# Srsf10 (Serine/arginine-rich splicing factor 10) in Mus musculus (entries 1 to 194 of 389)

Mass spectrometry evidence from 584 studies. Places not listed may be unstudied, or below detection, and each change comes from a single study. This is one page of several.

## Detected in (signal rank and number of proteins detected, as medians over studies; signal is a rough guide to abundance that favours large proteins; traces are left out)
- orthotopic ovarian tumor; #90 of 930 (1 study)
- activated CD4+ T cells; #240 of 4600 (2 studies, 200 to 280)
- Pfa1 embryonic fibroblasts; #230 of 1900 (1 study)
- induced regulatory T cells; #350 of 3800 (1 study)
- RIL-175 cells; #260 of 1900 (1 study)
- Renca cells; #210 of 920 (1 study)
- E0771 cells; #550 of 6000 (1 study)
- pancreatic cancer cells; #600 of 7100 (1 study)
- small cell lung cancer cells; #540 of 5700 (1 study)
- marginal zone B cells; #570 of 4900 (1 study)
- J774A.1 cells; #620 of 5900 (1 study)
- splenic marginal zone B cells; #570 of 4900 (1 study)
- forebrain excitatory neurons; #560 of 4700 (1 study)
- dentate gyrus granule cell layer; #560 of 3700 (1 study)
- BMA3.1A7 cells; #700 of 5500 (1 study)
- hematopoietic progenitor cells; #770 of 6600 (1 study)
- intestinal crypts; #600 of 3800 (2 studies, 360 to 830)
- neural stem cells; #620 of 4000 (3 studies, 540 to 730)
- NSC-34 cells; #780 of 6300 (1 study)
- CGR8 cells; #760 of 6000 (1 study)
- Hoxb8 progenitor cells; #690 of 4800 (1 study)
- CD8+ T cells; #850 of 6500 (15 studies, middle half 720 to 1100)
- cortical GFP-negative cells; #670 of 3900 (2 studies, 570 to 760)
- neocortex; #770 of 5100 (1 study)
- LSK hematopoietic stem and progenitor cells; #430 of 1500 (1 study)
- spleen T cells; #650 of 3300 (1 study)
- blood myeloid cells; #870 of 6000 (1 study)
- Neuro-2a cells; #820 of 5200 (4 studies, 570 to 1000)
- bone marrow inflammatory monocytes; #940 of 6700 (1 study)
- pancreatic epithelial cells; #850 of 5400 (1 study)
- hematopoietic stem cells; #840 of 5100 (2 studies, 820 to 850)
- tail tendon; #570 of 2300 (1 study)
- somites; #1000 of 7500 (1 study)
- immortalized bone marrow-derived macrophages; #790 of 4400 (5 studies, 600 to 1200)
- neuroblastoma tumor; #1100 of 8200 (2 studies, 700 to 1500)
- γδT17 cells; #950 of 6100 (1 study)
- naive CD4+ T cells; #720 of 3500 (4 studies, 140 to 1100)
- hepatoma cells; #1200 of 8600 (1 study)
- kidney medullary cells; #810 of 4200 (1 study)
- CD4+ T cells; #970 of 6100 (9 studies, middle half 760 to 1100)
- anterior presomitic mesoderm; #1100 of 7500 (1 study)
- liver-recruited macrophages; #870 of 4600 (1 study)
- GT1-7 cells; #830 of 4200 (1 study)
- intestine; #1100 of 7800 (2 studies, 790 to 1500)
- CLU177 cells; #830 of 4100 (1 study)
- RAW264.7 cells; #920 of 5100 (4 studies, 790 to 1600)
- cancer-associated fibroblasts; #970 of 5500 (1 study)
- activated B cells; #1200 of 7800 (2 studies, 920 to 1400)
- colon crypt stem cells; #520 of 1600 (1 study)
- primary myoblasts; #930 of 5000 (2 studies, 780 to 1100)
- posterior presomitic mesoderm; #1100 of 7400 (1 study)
- Th17 cells; #900 of 4600 (2 studies, 660 to 1100)
- Th2 cells; #1200 of 7200 (2 studies, 1100 to 1200)
- rod photoreceptors; #460 of 1100 (1 study)
- Y1 cells; #820 of 3400 (1 study)
- hippocampal CA pyramidal cell layer; #870 of 3800 (1 study)
- N9 microglia; #1100 of 6300 (1 study)
- mIMCD-3 cells; #1000 of 5100 (2 studies, 550 to 1500)
- trachea; #510 of 1300 (1 study)
- microglia; #1100 of 6000 (9 studies, middle half 810 to 1400)
- bone marrow pro/pre-B cells; #960 of 4200 (1 study)
- bone marrow; #1300 of 7600 (2 studies, 1200 to 1300)
- CT26 cells; #680 of 2100 (1 study)
- round spermatids; #1200 of 6100 (2 studies, 760 to 1600)
- cortical cultures; #780 of 2700 (2 studies, 100 to 1500)
- MH22a cells; #1200 of 6300 (1 study)
- thymus; #1400 of 7900 (2 studies, 1100 to 1600)
- gastruloids; #1100 of 5000 (1 study)
- retina; #1000 of 4500 (10 studies, middle half 910 to 1200)
- T cells; #1100 of 5100 (4 studies, 830 to 1300)
- colon absorptive progenitor cells; #630 of 1600 (1 study)
- ovary; #1300 of 6900 (2 studies, 800 to 1800)
- spleen; #1300 of 6600 (11 studies, middle half 830 to 1500)
- Hepa 1-6 cells; #1200 of 6100 (2 studies, 660 to 1800)
- mini-oocytes; #1200 of 6000 (1 study)
- femur; #1300 of 6200 (1 study)
- fibroblasts; #1300 of 6400 (2 studies, 1100 to 1400)
- leukemia stem cells; #1200 of 6100 (2 studies, 720 to 1800)
- blood progenitor cells; #1400 of 8300 (1 study)
- fetal liver HSPCs; #980 of 3800 (1 study)
- Hoxb8-derived neutrophils; #1000 of 3900 (1 study)
- head; #1200 of 5800 (1 study)
- blastocyst; #1100 of 4400 (3 studies, 950 to 1600)
- Ba/F3 cells; #1100 of 4900 (3 studies, 1100 to 2300)
- monocytic MDSCs; #710 of 1900 (1 study)
- skin fibroblasts; #1200 of 5400 (1 study)
- AML12 cells; #1100 of 4100 (3 studies, 1000 to 1300)
- muscle stem cells; #1300 of 5900 (2 studies, 940 to 1600)
- forearm bone; #1300 of 6400 (1 study)
- colon enterocytes; #650 of 1500 (1 study)
- pancreatic cancer organoids; #1200 of 5100 (1 study)
- T-cell blasts; #1100 of 4100 (1 study)
- hepatocytes; #1400 of 6600 (3 studies, 1300 to 4000)
- spinal cord macrophages; #1600 of 8400 (1 study)
- proximal colon; #1300 of 5900 (1 study)
- spleen B cells; #1300 of 5900 (2 studies, 1100 to 1500)
- B cells; #1300 of 6000 (3 studies, 850 to 4900)
- embryonic stem cells; #1200 of 4900 (26 studies, middle half 660 to 1600)
- Hoxb8-FL cells; #880 of 2600 (1 study)
- BV-2 cells; #1400 of 6200 (3 studies, 940 to 1400)
- cerebral microvessels; #830 of 2300 (1 study)
- splenic red pulp macrophages; #1400 of 6400 (1 study)
- distal colon; #1300 of 6000 (1 study)
- peritoneal exudate cells; #1200 of 4700 (1 study)
- neural retina; #1400 of 6200 (2 studies, 380 to 2400)
- bone marrow stromal cells; #490 of 800 (1 study)
- pelvis; #1400 of 6100 (1 study)
- naive CD8+ T cells; #1200 of 4700 (2 studies, 850 to 1600)
- retinal progenitor cells; #1200 of 4700 (1 study)
- immortalized macrophages; #1000 of 3400 (2 studies, 810 to 1300)
- spermatogonia; #1400 of 5900 (2 studies, 820 to 1900)
- pre-B cells; #980 of 3000 (2 studies, 270 to 1700)
- cultured microglia; #1500 of 7000 (1 study)
- LM3 cells; #1400 of 5800 (1 study)
- mammary tumor cells; #950 of 2800 (2 studies, 670 to 1200)
- iKras PDAC cells; #1300 of 5100 (1 study)
- mast cells; #1500 of 6600 (1 study)
- glomerulus; #1400 of 6100 (3 studies, 1000 to 2200)
- intestinal epithelial cells; #1600 of 7300 (1 study)
- large intestine; #1600 of 7300 (1 study)
- spermatocytes; #1600 of 7000 (1 study)
- primary neurons; #1800 of 9200 (1 study)
- ileum; #1500 of 6100 (1 study)
- lineage-negative bone marrow cells; #1200 of 4000 (1 study)
- MutuDC cells; #1500 of 6400 (1 study)
- embryonic fibroblasts; #1400 of 5000 (23 studies, middle half 830 to 1800)
- muscle satellite cells; #1000 of 2700 (1 study)
- cytotoxic T cells; #1600 of 6600 (5 studies, 1100 to 2000)
- spinal cord stem cell cultures; #1400 of 4900 (1 study)
- MEF cells; #1400 of 5100 (1 study)
- neural progenitor cells; #960 of 2400 (3 studies, 720 to 1900)
- C2C12 myotubes; #1200 of 3800 (3 studies, 1100 to 1700)
- podocytes; #1500 of 5500 (2 studies, 1200 to 1700)
- bone marrow-derived macrophages; #1500 of 5600 (10 studies, middle half 1200 to 2300)
- bone marrow neutrophils; #1300 of 4000 (3 studies, 890 to 2100)
- skin; #1500 of 5500 (2 studies, 1400 to 1600)
- forepaw; #1200 of 3500 (1 study)
- cerebellum; #1600 of 5700 (8 studies, middle half 1300 to 1900)
- liver sinusoidal endothelial cells; #1700 of 6500 (1 study)
- colon; #1800 of 7500 (5 studies, 1600 to 1900)
- circle of Willis; #1300 of 4000 (1 study)
- astrocytes; #1700 of 6800 (2 studies, 1500 to 1900)
- jejunum; #1500 of 5400 (3 studies, 1500 to 3300)
- lung adenocarcinoma cells; #1600 of 5500 (1 study)
- cone photoreceptors; #710 of 1100 (1 study)
- forebrain; #1900 of 7600 (1 study)
- embryonic cerebral cortex; #1700 of 6200 (2 studies, 1200 to 2100)
- colon secretory progenitor cells; #720 of 1100 (1 study)
- splenic CD4+ T cells; #890 of 1700 (1 study)
- aortic root; #1100 of 2400 (1 study)
- cortical cultures (Mus musculus with Human alphaherpesvirus 1); #1400 of 4100 (1 study)
- pancreatic islets; #1700 of 5900 (5 studies, 960 to 2500)
- oocytes; #1600 of 4800 (2 studies, 930 to 2200)
- synovial fluid cells; #1300 of 3100 (1 study)
- testis; #1900 of 6600 (6 studies, 660 to 2500)
- NIH-3T3 cells; #1600 of 4600 (8 studies, middle half 940 to 1800)
- embryo; #1800 of 5700 (1 study)
- activated splenocytes; #1700 of 5000 (1 study)
- cortical astrocytes; #1900 of 6500 (1 study)
- lung; #1800 of 6000 (16 studies, middle half 1500 to 2100)
- MIN6 cells; #1800 of 5600 (2 studies, 1100 to 2500)
- preCFU-E bone marrow progenitors; #1600 of 4400 (1 study)
- cortical neurons; #1800 of 5500 (7 studies, 630 to 5200)
- dentate gyrus; #1500 of 3800 (2 studies, 1400 to 1600)
- cardiac endothelial cells; #1100 of 2100 (1 study)
- intestinal organoids; #1600 of 4600 (3 studies, 1200 to 1900)
- nucleus pulposus; #1600 of 4300 (1 study)
- Paneth cells; #1600 of 4600 (1 study)
- dorsal root ganglion macrophages; #1000 of 1900 (1 study)
- peritoneal macrophages; #2000 of 6800 (1 study)
- back skin; #1500 of 3600 (1 study)
- cochlea; #940 of 1500 (1 study)
- small intestine; #1900 of 6000 (2 studies, 1000 to 2800)
- natural killer cells; #1700 of 4600 (1 study)
- C2C12 cells; #1900 of 6100 (2 studies, 1300 to 2600)
- Pfa1 cells; #1600 of 4100 (1 study)
- lung fibroblasts; #2100 of 7100 (1 study)
- cortical neurons (Mus musculus with West Nile virus); #1700 of 4800 (1 study)
- IMG microglial cells; #2200 of 7700 (2 studies, 2100 to 2300)
- AML cells; #1900 of 5600 (1 study)
- morula; #1600 of 4300 (2 studies, 1400 to 1900)
- gonadal adipose tissue; #2000 of 6400 (1 study)
- pancreas; #2200 of 7400 (2 studies, 1800 to 2600)
- Paneth cells (Mus musculus with Salmonella enterica); #1700 of 4600 (1 study)
- colon (Mus musculus with Citrobacter rodentium); #1800 of 4700 (1 study)
- stomach; #2300 of 7700 (3 studies, 1600 to 2700)
- visceral adipose tissue; #2100 of 6300 (2 studies, 1600 to 2500)
- lung neutrophils; #1600 of 3800 (1 study)
- lung tumor-derived cells; #1100 of 1800 (1 study)
- kidney glomerulus; #2400 of 8800 (1 study)
- mesangial cells; #1600 of 3500 (1 study)
- cardiac outflow tract; #2100 of 6200 (1 study)
- cortical thymic epithelial cells; #1400 of 2900 (1 study)
- liver endothelial cells; #1700 of 4100 (1 study)